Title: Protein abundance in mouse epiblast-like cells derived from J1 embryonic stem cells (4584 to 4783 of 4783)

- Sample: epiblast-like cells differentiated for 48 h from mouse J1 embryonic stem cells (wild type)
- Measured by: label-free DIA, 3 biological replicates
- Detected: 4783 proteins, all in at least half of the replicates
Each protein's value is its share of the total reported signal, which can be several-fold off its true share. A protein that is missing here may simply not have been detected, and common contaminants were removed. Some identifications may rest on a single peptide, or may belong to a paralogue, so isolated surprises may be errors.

4584. Ing1 Inhibitor of growth protein 1 | 4.3 ppm
4585. Alg2 Alpha-1,3/1,6-mannosyltransferase ALG2 | 4.3 ppm
4586. Ripk1 Receptor-interacting serine/threonine-protein kinase 1 | 4.3 ppm
4587. Ptprk Receptor-type tyrosine-protein phosphatase kappa | 4.3 ppm
4588. Sec24a Protein transport protein Sec24A | 4.3 ppm
4589. Akap9 A-kinase anchor protein 9 | 4.3 ppm
4590. Dffa DNA fragmentation factor subunit alpha | 4.3 ppm
4591. Nipsnap2 Protein NipSnap homolog 2 | 4.3 ppm
4592. Ift46 Intraflagellar transport protein 46 homolog | 4.3 ppm
4593. Nagk N-acetyl-D-glucosamine kinase | 4.3 ppm
4594. Ppt1 Palmitoyl-protein thioesterase 1 | 4.3 ppm
4595. Dennd2b DENN domain-containing protein 2B | 4.3 ppm
4596. Lrrc34 Leucine-rich repeat-containing protein 34 | 4.2 ppm
4597. Ethe1 Persulfide dioxygenase ETHE1, mitochondrial | 4.2 ppm
4598. Fn1 Fibronectin | 4.2 ppm
4599. Plch1 1-phosphatidylinositol 4,5-bisphosphate phosphodiesterase eta-1 | 4.2 ppm
4600. Edem3 ER degradation-enhancing alpha-mannosidase-like protein 3 | 4.2 ppm
4601. Phaf1 Phagosome assembly factor 1 | 4.2 ppm
4602. Zik1 Zinc finger protein interacting with ribonucleoprotein K | 4.2 ppm
4603. Syap1 Synapse-associated protein 1 | 4.2 ppm
4604. Tmem201 Transmembrane protein 201 | 4.2 ppm
4605. Pgs1 CDP-diacylglycerol--glycerol-3-phosphate 3-phosphatidyltransferase, mitochondrial | 4.2 ppm
4606. Drosha Ribonuclease 3 | 4.2 ppm
4607. Nlrp4f NLR family, pyrin domain containing 4F | 4.2 ppm
4608. Arhgap8 Rho GTPase-activating protein 8 | 4.2 ppm
4609. Esrrb Steroid hormone receptor ERR2 | 4.2 ppm
4610. Cdkn1b Cyclin-dependent kinase inhibitor 1B | 4.2 ppm
4611. Zfp998 Zinc finger protein 998 | 4.2 ppm
4612. Lad1 Ladinin-1 | 4.2 ppm
4613. Gtf2h4 General transcription factor IIH subunit 4 | 4.2 ppm
4614. Lpin1 Phosphatidate phosphatase LPIN1 | 4.1 ppm
4615. Ice2 Little elongation complex subunit 2 | 4.1 ppm
4616. Ulk1 Serine/threonine-protein kinase ULK1 | 4.1 ppm
4617. Znf710 Zinc finger protein 710 | 4.1 ppm
4618. Cfap418 Cilia- and flagella-associated protein 418 | 4.1 ppm
4619. Prox1 Prospero homeobox protein 1 | 4.1 ppm
4620. Dnttip1 Deoxynucleotidyltransferase terminal-interacting protein 1 | 4.1 ppm
4621. Rfx2 DNA-binding protein RFX2 | 4.1 ppm
4622. Slc39a10 Zinc transporter ZIP10 | 4.1 ppm
4623. Rbm47 RNA-binding protein 47 | 4.1 ppm
4624. Gtf2h5 General transcription factor IIH subunit 5 | 4.1 ppm
4625. Brwd1 Bromodomain and WD repeat-containing protein 1 | 4.1 ppm
4626. Ano6 Anoctamin-6 | 4 ppm
4627. Hmces Abasic site processing protein HMCES | 4 ppm
4628. Mavs Mitochondrial antiviral-signaling protein | 4 ppm
4629. Lin9 Protein lin-9 homolog | 4 ppm
4630. Trmt13 tRNA:m(4)X modification enzyme TRM13 homolog | 4 ppm
4631. Cnp 2',3'-cyclic-nucleotide 3'-phosphodiesterase | 4 ppm
4632. Snx15 Sorting nexin-15 | 4 ppm
4633. Mtm1 Myotubularin | 4 ppm
4634. Smyd3 Histone-lysine N-methyltransferase SMYD3 | 4 ppm
4635. Klc4 Kinesin light chain 4 | 4 ppm
4636. Tex264 Testis-expressed protein 264 homolog | 3.9 ppm
4637. Cask Peripheral plasma membrane protein CASK | 3.9 ppm
4638. Prcp Lysosomal Pro-X carboxypeptidase | 3.9 ppm
4639. Slc25a20 Mitochondrial carnitine/acylcarnitine carrier protein | 3.9 ppm
4640. Nid2 Nidogen-2 | 3.9 ppm
4641. Pmel Melanocyte protein PMEL | 3.9 ppm
4642. Tead4 Transcriptional enhancer factor TEF-3 | 3.9 ppm
4643. Epb41l5 Band 4.1-like protein 5 | 3.9 ppm
4644. Ubxn6 UBX domain-containing protein 6 | 3.9 ppm
4645. Rigi Antiviral innate immune response receptor RIG-I | 3.9 ppm
4646. Fndc3a Fibronectin type-III domain-containing protein 3A | 3.9 ppm
4647. Tm7sf3 Transmembrane 7 superfamily member 3 | 3.8 ppm
4648. Rnf4 E3 ubiquitin-protein ligase RNF4 | 3.8 ppm
4649. Zranb3 DNA annealing helicase and endonuclease ZRANB3 | 3.8 ppm
4650. Stx16 Syntaxin-16 | 3.8 ppm
4651. Zfp977 Zinc finger protein 977 | 3.8 ppm
4652. Morc1 MORC family CW-type zinc finger protein 1 | 3.8 ppm
4653. Cdt1 DNA replication factor Cdt1 | 3.8 ppm
4654. Stat5b Signal transducer and activator of transcription 5B | 3.8 ppm
4655. Map1a Microtubule-associated protein 1A | 3.8 ppm
4656. Fn3krp Ketosamine-3-kinase | 3.8 ppm
4657. S100a10 Protein S100-A10 | 3.8 ppm
4658. Mis18a Protein Mis18-alpha | 3.8 ppm
4659. Sorbs1 Sorbin and SH3 domain-containing protein 1 | 3.7 ppm
4660. Zzz3 ZZ-type zinc finger-containing protein 3 | 3.7 ppm
4661. Rbl1 Retinoblastoma-like protein 1 | 3.7 ppm
4662. Nanog Homeobox protein NANOG | 3.7 ppm
4663. Tspan14 Tetraspanin-14 | 3.7 ppm
4664. Edrf1 Erythroid differentiation-related factor 1 | 3.7 ppm
4665. Hic2 Hypermethylated in cancer 2 protein | 3.7 ppm
4666. Cog2 Conserved oligomeric Golgi complex subunit 2 | 3.7 ppm
4667. Rmdn1 Regulator of microtubule dynamics protein 1 | 3.7 ppm
4668. Naga Alpha-N-acetylgalactosaminidase | 3.7 ppm
4669. Sp3 Transcription factor Sp3 | 3.6 ppm
4670. Gps2 G protein pathway suppressor 2 | 3.6 ppm
4671. Pced1a/Pced1b PC-esterase domain-containing protein 1A | 3.6 ppm
4672. Pnkd Paroxysmal nonkinesiogenic dyskinesia | 3.6 ppm
4673. Abitram Protein Abitram | 3.6 ppm
4674. Mef2d Myocyte-specific enhancer factor 2D | 3.6 ppm
4675. Kif21a Kinesin-like protein KIF21A | 3.6 ppm
4676. Mme Neprilysin | 3.6 ppm
4677. Gli2 Zinc finger protein GLI2 | 3.6 ppm
4678. 4930522L14Rik RIKEN cDNA 4930522L14 gene | 3.6 ppm
4679. Mpc2 Mitochondrial pyruvate carrier 2 | 3.6 ppm
4680. Abl1 Tyrosine-protein kinase ABL1 | 3.6 ppm
4681. Msrb2 Methionine-R-sulfoxide reductase B2, mitochondrial | 3.6 ppm
4682. Mocs2 Molybdopterin synthase sulfur carrier subunit | 3.6 ppm
4683. Dnajc5 DnaJ homolog subfamily C member 5 | 3.6 ppm
4684. Itpka Inositol-trisphosphate 3-kinase A | 3.6 ppm
4685. Atm Serine-protein kinase ATM | 3.5 ppm
4686. Pcmtd1 Protein-L-isoaspartate O-methyltransferase domain-containing protein 1 | 3.5 ppm
4687. Ccdc51 Mitochondrial potassium channel | 3.5 ppm
4688. Susd2 Sushi domain-containing protein 2 | 3.5 ppm
4689. Slc44a1 Choline transporter-like protein 1 | 3.5 ppm
4690. Rreb1 Ras-responsive element-binding protein 1 | 3.5 ppm
4691. Wdr83 WD repeat domain-containing protein 83 | 3.5 ppm
4692. Mapkapk3 MAP kinase-activated protein kinase 3 | 3.5 ppm
4693. Aspm Abnormal spindle-like microcephaly-associated protein homolog | 3.5 ppm
4694. Rpusd3 Mitochondrial mRNA pseudouridine synthase Rpusd3 | 3.4 ppm
4695. Tgm2 Protein-glutamine gamma-glutamyltransferase 2 | 3.4 ppm
4696. Spint1 Kunitz-type protease inhibitor 1 | 3.4 ppm
4697. Nefl Neurofilament light polypeptide | 3.4 ppm
4698. Timm22 Mitochondrial import inner membrane translocase subunit Tim22 | 3.4 ppm
4699. Cpped1 Serine/threonine-protein phosphatase CPPED1 | 3.4 ppm
4700. Arl2bp ADP-ribosylation factor-like protein 2-binding protein | 3.4 ppm
4701. Gstt3 Glutathione S-transferase theta-3 | 3.4 ppm
4702. Gosr2 Golgi SNAP receptor complex member 2 | 3.4 ppm
4703. 2410002F23Rik RIKEN cDNA 2410002F23 gene | 3.4 ppm
4704. Chmp4c Charged multivesicular body protein 4c | 3.4 ppm
4705. Fcho2 F-BAR domain only protein 2 | 3.4 ppm
4706. Ephb4 Ephrin type-B receptor 4 | 3.4 ppm
4707. Irgq Immunity-related GTPase family Q protein | 3.4 ppm
4708. Ehhadh Peroxisomal bifunctional enzyme | 3.3 ppm
4709. Tet2 Methylcytosine dioxygenase TET2 | 3.3 ppm
4710. Serhl Serine hydrolase-like protein | 3.3 ppm
4711. Bcl7a B-cell CLL/lymphoma 7 protein family member A | 3.3 ppm
4712. Dsg2 Desmoglein-2 | 3.3 ppm
4713. Kif13a Kinesin-like protein KIF13A | 3.3 ppm
4714. Rab11fip5 Rab11 family-interacting protein 5 | 3.3 ppm
4715. Auh Methylglutaconyl-CoA hydratase, mitochondrial | 3.2 ppm
4716. Gm17067 Predicted gene 17067 | 3.2 ppm
4717. Zgrf1 5'-3' DNA helicase ZGRF1 | 3.2 ppm
4718. Mmab Corrinoid adenosyltransferase MMAB | 3.2 ppm
4719. Ttc13 Tetratricopeptide repeat domain 13 | 3.2 ppm
4720. Vcpkmt Protein N-lysine methyltransferase METTL21D | 3.2 ppm
4721. Atp5mc2/Atp5mc3/Atp5mc1 ATP synthase F(0) complex subunit C2, mitochondrial | 3.2 ppm
4722. Eps8l2 Epidermal growth factor receptor kinase substrate 8-like protein 2 | 3.2 ppm
4723. Kifc5b Kinesin-like protein | 3.2 ppm
4724. Manba Beta-mannosidase | 3.1 ppm
4725. Ndufb6 NADH dehydrogenase [ubiquinone] 1 beta subcomplex subunit 6 | 3.1 ppm
4726. Pcsk6 Proprotein convertase subtilisin/kexin type 6 | 3.1 ppm
4727. Cst3 Cystatin-C | 3.1 ppm
4728. Ifitm1 Interferon-induced transmembrane protein 1 | 3.1 ppm
4729. Baz2b Bromodomain adjacent to zinc finger domain protein 2B | 3 ppm
4730. Dock1 Dedicator of cytokinesis protein 1 | 3 ppm
4731. Smtnl2 Smoothelin-like protein 2 | 3 ppm
4732. Amacr Alpha-methylacyl-CoA racemase | 3 ppm
4733. Gxylt1 Glucoside xylosyltransferase 1 | 3 ppm
4734. Mybl2 Myb-related protein B | 3 ppm
4735. Tstd3 Thiosulfate sulfurtransferase/rhodanese-like domain-containing protein 3 | 3 ppm
4736. Spp1 Osteopontin | 3 ppm
4737. Agpat2 1-acyl-sn-glycerol-3-phosphate acyltransferase beta | 3 ppm
4738. Bicral BRD4-interacting chromatin-remodeling complex-associated protein-like | 2.9 ppm
4739. Ttc39b Tetratricopeptide repeat protein 39B | 2.9 ppm
4740. C130073F10Rik RIKEN cDNA C130073F10 gene | 2.9 ppm
4741. Eif2ak3 Eukaryotic translation initiation factor 2-alpha kinase 3 | 2.9 ppm
4742. Lrch4 Leucine-rich repeat and calponin homology domain-containing protein 4 | 2.9 ppm
4743. Acss1 Acetyl-coenzyme A synthetase 2-like, mitochondrial | 2.9 ppm
4744. Dcun1d3 DCN1-like protein 3 | 2.9 ppm
4745. Serpinb6c Serine (or cysteine) peptidase inhibitor, clade B, member 6c | 2.9 ppm
4746. Arih2 E3 ubiquitin-protein ligase ARIH2 | 2.9 ppm
4747. Exoc6b Exocyst complex component 6B | 2.9 ppm
4748. Ezh1 Histone-lysine N-methyltransferase EZH1 | 2.9 ppm
4749. N4bp3 NEDD4-binding protein 3 | 2.8 ppm
4750. Zfp980 Zinc finger protein 980 | 2.8 ppm
4751. Rsbn1l Round spermatid basic protein 1-like | 2.8 ppm
4752. Tm9sf4 Transmembrane 9 superfamily member 4 | 2.8 ppm
4753. Xaf1 XIAP-associated factor 1 | 2.8 ppm
4754. Gpatch1 G patch domain-containing protein 1 | 2.8 ppm
4755. Cep170 Centrosomal protein of 170 kDa | 2.8 ppm
4756. Clgn Calmegin | 2.8 ppm
4757. Telo2 Telomere length regulation protein TEL2 homolog | 2.7 ppm
4758. Rfx7 DNA-binding protein RFX7 | 2.7 ppm
4759. Zmym3 Zinc finger MYM-type protein 3 | 2.7 ppm
4760. Tcl1a T-cell leukemia/lymphoma protein 1A | 2.7 ppm
4761. Cpt1a Carnitine O-palmitoyltransferase 1, liver isoform | 2.7 ppm
4762. Vrk3 Serine/threonine-protein kinase VRK3 | 2.7 ppm
4763. Ddx59 Probable ATP-dependent RNA helicase DDX59 | 2.6 ppm
4764. Tatdn3 Putative deoxyribonuclease TATDN3 | 2.6 ppm
4765. Lipt1 Lipoyl amidotransferase LIPT1, mitochondrial | 2.6 ppm
4766. Uvrag UV radiation resistance-associated protein | 2.6 ppm
4767. Uros Uroporphyrinogen-III synthase | 2.5 ppm
4768. Pcgf6 Polycomb group RING finger protein 6 | 2.4 ppm
4769. Marf1 Meiosis regulator and mRNA stability factor 1 | 2.4 ppm
4770. Ppp1r12c Protein phosphatase 1 regulatory subunit 12C | 2.4 ppm
4771. Vps26b Vacuolar protein sorting-associated protein 26B | 2.3 ppm
4772. Mlx Max-like protein X | 2.3 ppm
4773. Tmppe Transmembrane protein with metallophosphoesterase domain | 2.2 ppm
4774. Capn5 Calpain-5 | 2.2 ppm
4775. Pgam2 Phosphoglycerate mutase 2 | 2.1 ppm
4776. Fbxo15 F-box only protein 15 | 2 ppm
4777. Ckmt1 Creatine kinase U-type, mitochondrial | 1.9 ppm
4778. Gjb3 Gap junction beta-3 protein | 1.9 ppm
4779. Supt3 SPT3, SAGA and STAGA complex component | 1.8 ppm
4780. Zfp950 Zinc finger protein 950 | 1.7 ppm
4781. Ercc6 DNA excision repair protein ERCC-6 | 1.5 ppm
4782. Gm20939 | 0.85 ppm
4783. Vps35l VPS35 endosomal protein-sorting factor-like | 0.8 ppm